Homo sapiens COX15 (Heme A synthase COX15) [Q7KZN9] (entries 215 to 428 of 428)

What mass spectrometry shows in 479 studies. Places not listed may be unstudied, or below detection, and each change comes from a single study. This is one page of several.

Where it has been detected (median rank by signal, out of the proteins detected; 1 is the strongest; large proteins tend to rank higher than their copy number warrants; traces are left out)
  peripheral blood mononuclear cells — rank 3900 of 6600 (1 study)
  HL-60 cells — rank 3600 of 5700 (3 studies, 2300 to 3900)
  HUVEC — rank 4400 of 8500 (3 studies, 3700 to 5700)
  lung — rank 4500 of 8800 (1 study)
  HPNE cells — rank 3400 of 4900 (1 study)
  THP-1 cells — rank 3800 of 6100 (2 studies, 3300 to 4300)
  SW620 cells — rank 4000 of 6800 (3 studies, 3000 to 4400)
  UM-UC-3 cells — rank 3500 of 5200 (1 study)
  MEL202 R625G-DEG cells — rank 4300 of 7900 (1 study)
  NCI-H1568 cells — rank 4100 of 7200 (1 study)
  MM6 cells — rank 3700 of 5900 (1 study)
  MCF7 and T47D cells — rank 4200 of 7400 (1 study)
  PLB-985 cells — rank 3800 of 5900 (1 study)
  PNT1A cells — rank 3600 of 5300 (1 study)
  OCI-AML5 cells — rank 3800 of 5900 (1 study)
  iPSC-derived cardiomyocytes — rank 4500 of 8500 (2 studies, 3100 to 6000)
  H4 cells — rank 3500 of 5100 (1 study)
  MEG-01 cells — rank 4200 of 7300 (2 studies, 3700 to 4800)
  SK-N-BE(2) cells (Homo sapiens with Human alphaherpesvirus 3) — rank 3700 of 5600 (1 study)
  pericytes (Homo sapiens with Severe acute respiratory syndrome coronavirus 2) — rank 4000 of 6500 (1 study)
  trophectoderm-like cells — rank 4600 of 8600 (1 study)
  cervical squamous cell carcinoma cells — rank 4000 of 6300 (1 study)
  cerebral organoids — rank 4400 of 7700 (2 studies, 3800 to 5000)
  cancer cell lines — rank 4100 of 6600 (1 study)
  patient-derived tumoroids — rank 4100 of 6600 (1 study)
  microglia — rank 4300 of 7200 (1 study)
  induced neurons — rank 4400 of 7600 (3 studies, 4100 to 4900)
  bone marrow mesenchymal stem cells — rank 4200 of 7100 (1 study)
  induced pluripotent stem cells — rank 4400 of 7800 (9 studies, middle half 4400 to 4900)
  PSN1 cells — rank 4700 of 8900 (1 study)
  SaOS-2 cells — rank 4200 of 7000 (1 study)
  T-ALL cells — rank 4400 of 7500 (1 study)
  thoracic aorta — rank 4200 of 6800 (1 study)
  SUM159PT cells — rank 3800 of 5600 (4 studies, 2800 to 4500)
  hippocampus — rank 3700 of 5300 (1 study)
  VCaP cells — rank 4300 of 7100 (1 study)
  iPSC-derived endothelial cells — rank 4200 of 6700 (1 study)
  pericytes (Homo sapiens with Human immunodeficiency virus 1 with Severe acute respiratory syndrome coronavirus 2) — rank 4100 of 6500 (1 study)
  hTERT RPE-1 cells — rank 4300 of 7100 (1 study)
  SK-N-BE(2) cells — rank 4100 of 6600 (2 studies, 3400 to 4800)
  iPSC-derived neurons — rank 4400 of 7500 (2 studies, 3800 to 5000)
  placenta barrier model — rank 4300 of 7200 (1 study)
  kidney tubulointerstitium — rank 4200 of 6800 (1 study)
  testis — rank 3900 of 5700 (1 study)
  anterior lens capsule — rank 3800 of 5500 (1 study)
  THP-1 macrophages — rank 3800 of 5500 (1 study)
  dermal microvascular endothelial cells — rank 4200 of 6700 (2 studies, 3900 to 4600)
  embryonic stem cells — rank 4900 of 9000 (3 studies, 3600 to 5500)
  bone marrow plasma cells — rank 4000 of 5900 (1 study)
  HPAC cells — rank 4100 of 6100 (1 study)
  jejunal mucosa — rank 4200 of 6400 (1 study)
  1BR3-hTERT cells — rank 4500 of 7400 (1 study)
  LNCaP cells — rank 4600 of 7700 (2 studies, 3700 to 5500)
  Ramos cells — rank 4300 of 6700 (2 studies)
  osteoblasts — rank 4400 of 7100 (1 study)
  ovarian tumor — rank 4600 of 7700 (2 studies, 4200 to 5000)
  1321N1 cells — rank 5500 of 11000 (1 study)
  KG-1a cells — rank 4100 of 6000 (1 study)
  UT-7 cells — rank 4100 of 5900 (1 study)
  liver sinusoidal endothelial cells — rank 4500 of 6800 (1 study)
  hippocampal graft (Homo sapiens with Mus musculus) — rank 4700 of 7600 (1 study)
  AsPC-1 cells — rank 4400 of 6700 (1 study)
  NCI-H929 cells — rank 5000 of 8500 (1 study)
  iPSC-derived neural cells — rank 4900 of 8300 (1 study)
  cultured breast cell line — rank 4600 of 6900 (1 study)
  COR-L24 cells — rank 5100 of 8500 (1 study)
  brain endothelial cells — rank 5100 of 8500 (1 study)
  glioblastoma cells — rank 4700 of 7200 (3 studies, 3800 to 6300)
  Ishikawa cells — rank 4600 of 6800 (1 study)
  U-87 MG cells — rank 4900 of 7400 (3 studies, 1700 to 5100)
  pancreatic neuroendocrine neoplasm — rank 4800 of 7000 (1 study)
  OPM-2 cells — rank 5200 of 8100 (1 study)
  foreskin fibroblasts — rank 5500 of 9000 (1 study)
  aortic endothelial cells — rank 5400 of 8600 (1 study)
  pancreatic tumor — rank 5100 of 7600 (1 study)
  Calu-3 cells (Homo sapiens with Severe acute respiratory syndrome coronavirus 2) — rank 5100 of 7400 (3 studies, 3000 to 5100)
  iPSC-derived neuronal cells — rank 5200 of 7600 (1 study)
  RC-K8 cells — rank 5200 of 7800 (1 study)
  kidney tubular epithelial cells — rank 5700 of 9200 (1 study)
  kidney endothelial cells — rank 5500 of 8500 (1 study)
  glioma stem cells — rank 5600 of 8500 (2 studies, 4500 to 6600)
  OCI-Ly1 cells — rank 5400 of 7900 (1 study)
  cardiac endothelial cells — rank 5700 of 8400 (1 study)
  LP-1 cells — rank 5600 of 8100 (1 study)
  JJN-3 cells — rank 5700 of 8400 (1 study)
  SK-MEL-28 cells — rank 6500 of 11000 (1 study)
  lung endothelial cells — rank 5900 of 8500 (1 study)
  lentoid bodies — rank 6100 of 8700 (1 study)

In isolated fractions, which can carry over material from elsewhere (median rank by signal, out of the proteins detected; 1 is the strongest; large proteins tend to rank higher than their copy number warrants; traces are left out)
  HCT116 cells, mitochondria — rank 300 of 2700 (1 study)
  HEK293T cells, mitochondria — rank 440 of 2800 (2 studies, 410 to 480)
  SHEP21N cells, membranes — rank 520 of 3200 (1 study)
  HAP1 cells, mitochondria — rank 480 of 2700 (1 study)
  SK-N-AS cells, plasma membrane — rank 640 of 4400 (1 study)
  lung adenocarcinoma cell lines, membranes — rank 460 of 2200 (1 study)
  SK-N-BE(2)-C cells, plasma membrane — rank 780 of 4900 (1 study)
  HEK293 cells, mitochondria — rank 880 of 5200 (4 studies, 820 to 1000)
  IMR-5 cells, plasma membrane — rank 920 of 4500 (1 study)
  SH-SY5Y cells, mitochondria — rank 750 of 3000 (1 study)
  glioblastoma cells, mitochondria-associated membranes — rank 1300 of 7500 (1 study)
  induced pluripotent stem cells, mitochondria-enriched membranes — rank 940 of 3300 (1 study)
  neuroblastoma xenograft, plasma membrane — rank 1200 of 4300 (1 study)

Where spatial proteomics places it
  mitochondrion — U2OS cells, NCI-H1568 cells, NCI-H1975 cells, NCI-H2009 cells, NCI-H727 cells, Flp-In 293 cells, MRC-5 cells, fibroblasts, liver, HEK293 cells, iNeurons, A549 cells

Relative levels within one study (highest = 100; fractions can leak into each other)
  T47D cells 100, MCF7 cells 52, CAL-51 cells 45, SUM149PT cells 44, down to MDA-MB-157 cells 33
  BV-173 cells cell surface 100, TOM-1 cells cell surface 54, EBV B lymphoblastoid cells cell surface 48, SUP-B15 cells cell surface 46, down to RS4;11 cells cell surface 24
  HL-60 cells 100, Kasumi-1 cells 66, ML-2 cells 61, ME-1 cells 51, down to KG-1 cells 21
  KYSE-270 cells 100, TT cells 93, SU.86.86 cells 58, COR-L24 cells 30
  adipocytes 100
  HCT116 cells 100, HEK293T cells 81, RPE1 cells 58, U2OS cells 46
  PLC/PRF/5 cells 100, PH5CH hepatocytes 88, HuH-6 cells 75, Hep3B cells 73, down to HuH-1 cells 17
  NCI-H1975 cells 100, NCI-H2030 cells 84, SK-MEL-2 cells 63, A431 cells 62, down to SK-MEL-147 cells 37
  PANC-1 cells 100, MIA PaCa-2 cells 72, Panc 10.05 cells 68, HPAC cells 42, down to SW1990 cells 20
  K562 cells 100, HEK293 cells 56, A549 cells 54, HepG2 cells 53, down to LNCaP cells 5
  PLC/PRF/5 cells 100, PH5CH cells 87, Huh-6 cells 75, Hep3B cells 73, down to HuH-1 cells 17
  OVSAHO cells 100, NIH:OVCAR-3 cells 94, CaOV3 cells 69, A2780 cells 69, down to IGROV1 cells 28
  NOMO-1 cells 100, K562 cells 53, MOLM-16 cells 42
  fractions of MDA-MB-231 cells: large extracellular vesicles 100, motile vesicles 44, blebbisomes 26, small extracellular vesicles 9

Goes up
  human A1847 ovarian cancer cells; dBET6-resistant vs parental: quantified only in dBET6-resistant (n=4)
  human A1847 ovarian cancer cells; thalidomide-degrader-resistant vs parental: quantified only in Thal-resistant (n=4)
  human A375 melanoma cells; riboflavin-deficient vs 1 µM riboflavin medium, 144 h: 1.7× (n=5)
  10-week cortical organoids differentiated from human induced pluripotent stem cells vs human induced pluripotent stem cells (UCLiOO017-A-1 line); cortical organoids (BrainPhys medium) vs undifferentiated iPSCs: 1.9× (n=3)
  adipocytes differentiated in culture from stromal vascular fraction cells of human subcutaneous adipose tissue; rosiglitazone vs solvent control: 2.7× (n=7)
  human Flp-In T-REx 293 (HEK293) cells; TIMM50 wild-type re-expression (doxycycline) vs TIMM50 mutant: 1.6× (n=3)
  human HEK293 wild-type cells; hypoxia (1% O2, 1 week) vs normoxia (21% O2): 2.4× (n=3)
  human HEK293T cells; CerS6-Flag transfection vs empty vector: 1.6× (n=4)
  human HEK293T cells; chronic heat stress 39 °C for 4 days vs 37 °C, wild type: 2× (n=3)
  CD34-positive hematopoietic stem cells from mobilized peripheral blood of healthy donors, expanded in vitro; 14 days on 2D polystyrene vs day 0: 1.6× (n=4)
  3D spheroids of primary human hepatocytes; serum-free substitute vs fetal bovine serum at seeding, 3 weeks culture: 1.6× (n=4)
  human HMC3 microglial cells; Torin2 (24 h) vs DMSO: 1.8× (n=3)
  human HT-1080 cells; PSTK knockout vs wild type: 2.4× (n=5)
  human HT-1080 cells; PSTK knockout vs wild type, both treated with BSO: 2.4× (n=5)
  human induced pluripotent stem cells 201B7 vs human dermal fibroblasts HDF1388 in culture; iPSC 201B7 vs parental dermal fibroblasts: 1.6× (n=3)
  human induced pluripotent stem cells differentiated into keratinocytes in culture; passage 0 vs day 17 of differentiation: 1.5× (n=5)
  mitochondria isolated from human MOLM-13 Cas9-expressing leukemia cells; COX4I1 sgRNA vs control sgRNA: 1.4× (n=3)
  primary human myotubes differentiated in culture from skeletal muscle myoblasts in serum-free medium; IGF1 supplementation vs none, day 5 of differentiation: 4.4× (n=4)
  human ReNcell neural stem cells differentiated into neurons; day 18 vs day 0 of neuronal induction, 3D culture: 1.5× (n=2)
  human RPE1 cells arrested in G1 with palbociclib; enlarged cells vs contact-inhibited cells, both in palbociclib for 6 days: 1.4× (n=3)
  human SH-SY5Y neuroblastoma cells; FT671 vs DMSO, undifferentiated: 1.7× (n=3)
  human SH-SY5Y neuroblastoma cells; differentiation for 10 days vs undifferentiated, wild type: 2.2× (n=3)
  vastus lateralis skeletal muscle of adult men; long-term endurance training vs untrained, in men: 1.3× (n=9)
  PMA-differentiated human THP-1 macrophages vs human THP-1 cells; PMA-differentiated M0 macrophages vs undifferentiated THP-1 monocytes: 1.7× (n=3)
  human U-2 OS osteosarcoma cells; CPSF6 knockdown vs non-silencing control, both at 39 °C: 1.9× (n=4)
  human WaGa Merkel cell carcinoma cells; TA shRNA knockdown vs no knockdown, both with doxycycline for 9 days: 2.1× (n=3)

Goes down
  human A375 melanoma cells; gemcitabine plus JNK-IN-8 vs gemcitabine alone: quantified only in gemcitabine (n=3)
  BRAF-inhibitor-resistant human A375R melanoma cells selected with PLX4032; CR-1-31-B (10 nM, 36 h) vs DMSO: 1.7× (n=4)
  human A673 Ewing sarcoma cells with doxycycline-inducible EWSR1-FLI1 shRNA; doxycycline-induced EWSR1-FLI1 knockdown vs untreated: 1.8× (n=3)
  human Calu-3 cells; SARS-CoV-2 infection (24 h) vs mock: 1.3× (n=3)
  embryoid bodies differentiated from human H9 embryonic stem cells vs human H9 embryonic stem cells; embryoid body differentiation vs undifferentiated stem cells: 1.4× (n=3)
  FACS-sorted erythroid cells from in vitro differentiation of human CD34+ hematopoietic stem and progenitor cells; orthochromatic stage vs polychromatophilic stage: 2.3× (n=4)
  human EW-7 Ewing sarcoma cells with doxycycline-inducible EWSR1-FLI1 shRNA; doxycycline-induced EWSR1-FLI1 knockdown vs untreated: 1.6× (n=3)
  human HCT116 colorectal cancer cells; BRG1 knockout after 8 months vs early time point: 1.7× (n=2)
  human HEK293 cells; MFN2 knockout vs wild type: 1.6× (n=5)
  human HEK cells with inducible His-tagged AFG3L2; doxycycline-induced wild-type AFG3L2 vs uninduced (DMSO): 4.6× (n=5)
  mitoplasts from human HEK293 cells; ATPAF1, ATPAF2 and FMC1 triple knockout vs wild type: 1.5× (n=2)
  human HT-29 colorectal adenocarcinoma cells; 25 µM mitragynine (24 h) vs DMSO vehicle: 2.7× (n=5)
  human HT-29 colorectal adenocarcinoma cells; 50 µM mitragynine (24 h) vs DMSO vehicle: 2.3× (n=5)
  human Huh7 hepatoma cells; SARS-CoV infection (24 h) vs mock: 1.4× (n=3)
  proliferative early-passage human IMR90 lung fibroblasts; serum starvation (0.01% FBS, 1 day) vs complete medium: 1.7× (n=3)
  human induced pluripotent stem cells differentiated into keratinocytes in culture; day 17 of differentiation vs day 0: 2× (n=5)
  human KOLF2.1J iPSCs differentiated into neurons in culture; day 28 of neuronal differentiation vs undifferentiated iPSCs: 2× (n=5)
  human iPSC-derived (KOLF2.1J) neurons differentiated for 21 days; HSV-1 (MOI 1, 5 days) vs mock infection: 1.6× (n=3)
  lysosomes isolated by Lyso-IP from human K562 CRISPRi cells (total lysosomal extract); MYLIP knockdown vs non-targeting control: 1.4× (n=3)
  lysosomes isolated by Lyso-IP from human K562 CRISPRi cells (total lysosomal extract); ATP6V1E1 knockdown vs non-targeting control: 1.5× (n=3)
  human LNCaP prostate cancer cells vs human RWPE-1 benign prostate epithelial cells; LNCaP prostate cancer cells vs benign RWPE-1 cells, both in MEM: 1.6× (n=3)
  human LNCaP cells; compound T (48 h) vs DMSO: 1.7× (n=3)
  human LUHMES cells differentiated towards neurons in culture; day 15 of differentiation vs day 0, wild type: 2× (n=3)
  human MCF10A cells; TGF-β1 (10 days) vs untreated: 1.3× (n=2)
  human MDA-MB-231 breast cancer cells; palbociclib (7 days) vs DMSO, in serum-containing medium: 1.4× (n=2)
  human MDA-MB-231 breast cancer cells; palbociclib (7 days) vs DMSO, serum-free medium for the last 24 h: 1.3× (n=3)
  human MDA-MB-231 triple-negative breast cancer cells; TR-57 (150 nM, 48 h) vs DMSO vehicle: 2.7× (n=11)
  human MKL-1 Merkel cell carcinoma cells; TA shRNA knockdown vs wild type (10 days): 1.7× (n=3)
  mitochondria isolated from COX4I1-knockout human MOLM-13 leukemia cells; wild-type COX4I1 cDNA vs empty vector: 1.3× (n=3)
  human MOLM-14 acute myeloid leukemia cells; 100 nM crenolanib vs DMSO control: 1.4× (n=3)
  human PaTu-8902 pancreatic cancer cells; 5 uM brequinar (7 days) vs DMSO: 1.4× (n=3)
  human PC3 prostate cancer cells vs human RWPE-1 benign prostate epithelial cells; PC3 prostate cancer cells vs benign RWPE-1 cells, both in MEM: 1.9× (n=3)
  human RD embryonal rhabdomyosarcoma cells; STAU1 knockdown vs control: 1.7× (n=3)
  in vitro differentiated human SGBS adipocytes; 10 µM TBBPA vs DMSO (4 days): 1.5× (n=4)
  in vitro differentiated human SGBS adipocytes; 10 µM TBBPA vs DMSO (8 days): 2.4× (n=4)
  human SH-SY5Y neuroblastoma cells; retinoic acid (7 days) vs vehicle: quantified only in vehicle 7 d (n=3)
  human SUM159 breast cancer cells; MZ1-resistant vs parental: 2.7× (n=4)
  tissue-engineered human veins; reconditioning with whole blood vs decellularized: 1.3× (n=15)

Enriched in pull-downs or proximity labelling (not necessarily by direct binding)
  anti-FLAG pull-downs from human cells expressing FLAG-tagged constructs; RP11-433J24.5 microprotein pull-down vs FLAG control: quantified only in RP11-433J24.5 bait (n=3)
  anti-FLAG pull-downs from human cultured cells; COX4-Flag pull-down vs COA7 knockout control: 16× (n=3)
  anti-FLAG pull-downs from human cultured cells; TMEM126A-Flag pull-down vs wild-type control, digitonin: quantified only in TMEM126A-Flag Dig (n=3)
  streptavidin pull-downs from human cultured cells expressing BirA*-Flag fusions; PHB2-BirA*-Flag pull-down vs BirA*-Flag alone: 39× (n=3)
  anti-FLAG pull-downs from human HaCaT keratinocytes expressing FLAG-tagged dengue virus envelope protein; wild-type envelope pull-down vs control pull-down: 6.3× (n=3)
  anti-FLAG pull-downs from human HaCaT keratinocytes expressing FLAG-tagged dengue virus envelope protein; E273T envelope pull-down vs control pull-down: 9.8× (n=3)
  streptavidin pull-downs from human HCT116 cells; RPN1-biotin pull-down vs untagged wild-type control, not cross-linked: 3.4× (n=2)
  anti-FLAG pull-downs from human HEK293 cells; FLAG-SFXN4 pull-down vs control pull-down: 6× (n=3)
  anti-FLAG pull-downs from human HEK293 cells; COX4-FLAG pull-down vs untagged control: quantified only in COX4-FLAG WT (n=3)
  Strep-Tactin pull-downs from human HEK293 Jump-In cells expressing Strep-HA tagged bait; SLC6A8 wild-type pull-down vs GFP alone: quantified only in SLC6A8 WT (n=2)
  streptavidin pull-downs from human HEK293 Flp-In cells expressing doxycycline-induced TurboID-NUDT5, grown with adenosine and biotin vs streptavidin pull-downs from human HEK293 Flp-In cells expressing doxycycline-induced TurboID-GFP, grown with adenosine and biotin; TurboID-NUDT5 vs TurboID-GFP: 2.7× (n=3)
  GFP-Trap pull-downs from human HEK293T cells transiently expressing split-Venus constructs; ARL6IP1 homodimer (V1-ARL6IP1/V2-ARL6IP1) pull-down vs Venus control: 2× (n=3)
  GFP-Trap pull-downs from human HEK293T cells transiently expressing split-Venus constructs; ARL6IP1-FAM134B heterodimer (V1-ARL6IP1/V2-FAM134B) pull-down vs Venus control: 3.4× (n=3)
  anti-GFP pull-downs from human HEK293T cells transiently expressing split-Venus fragments; FAM134C homodimer pull-down vs Venus fragments alone: quantified only in FAM134C homodimer (n=3)
  anti-GFP BiCAP pull-downs from human HEK293T cells co-expressing V1 and V2 constructs; FAM134B BiCAP pull-down vs control vector pull-down: 2.6× (n=3)
  anti-GFP BiCAP pull-downs from human HEK293T cells co-expressing V1 and V2 constructs; FAM134B BiCAP pull-down vs control vector pull-down, both with Torin 1: 3× (n=3)
  streptavidin pull-downs of biotinylated proteins from human HEK293T cells transiently expressing APEX2 fusion proteins; GPER1-APEX2 with estradiol vs APEX2-NES control: 2.6× (n=3)
  anti-Flag pull-downs from human HEK293T cells; Flag-p62 pull-down vs empty vector pull-down: quantified only in Flag-p62 (n=3)
  anti-His pull-downs from human HEK293T Flp-In T-REx cells after DSP cross-linking and digitonin lysis; AFG3L2 E408Q-His pull-down vs cells without His-tagged bait: quantified only in AFG3L2 E408Q bait (n=4)
  streptavidin pull-downs of biotinylated proteins from human HEK293 T-REx cells expressing miniTurboID-V5; PRICKLE2 miniTurboID vs miniTurboID alone: 3.1× (n=5)
  streptavidin pull-downs of biotinylated proteins from human HEK293 T-REx cells expressing miniTurboID-V5; PRICKLE3 miniTurboID vs miniTurboID alone: 3.5× (n=5)
  anti-FLAG pull-downs from human Huh7 cells expressing FLAG-tagged dengue virus envelope protein; wild-type envelope pull-down vs control pull-down: 7.8× (n=3)
  biotin-azide Neutravidin pull-downs of photo-crosslinked probe-labelled proteins from human SJSA-1 cells; OP-1 probe (10 µM) vs null probe (20 µM): quantified only in OP-1 probe (n=4)
  anti-GFP pull-downs from human U2OS cells; GFP-FAM134B pull-down vs GFP alone: 2.4× (n=3)

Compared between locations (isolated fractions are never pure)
  Homo sapiens; primary adipocytes vs stromal vascular fraction: 3.2× higher (n=7)
  extracellular vesicles isolated by density gradient from postmortem brain tissue of individuals with Alzheimer's disease; density fraction 7 (mitochondria-enriched EVs) vs fraction 4 (endo-lysosomal-enriched EVs): 4.5× higher (n=8)
  Homo sapiens CD4+ T cells; membrane/organelle fraction vs cytosol, resting cells: 2.5× higher (n=3)
  Homo sapiens cultured cells; nucleus vs cytoplasm in mock-infected cells: 4× higher (n=4)
  Homo sapiens; HCT116 vs HCT15 cells, both with BSA vehicle: 2.2× higher (n=6)
  Homo sapiens; HepG2 cells vs PH5CH hepatocytes: 1.6× lower (n=3)
  Homo sapiens; KURAMOCHI vs OVSAHO cells: 2.7× lower (n=6)
  Homo sapiens; KURAMOCHI vs CAOV3 cells: 2× lower (n=6)
  extracellular vesicles from human MDA-MB-231 breast cancer cells; MoVes vs small EVs: 5× higher (n=3)
  Homo sapiens cell surface; RS4;11 B-ALL cells vs EBV B lymphoblastoid cells: 2.1× lower (n=3)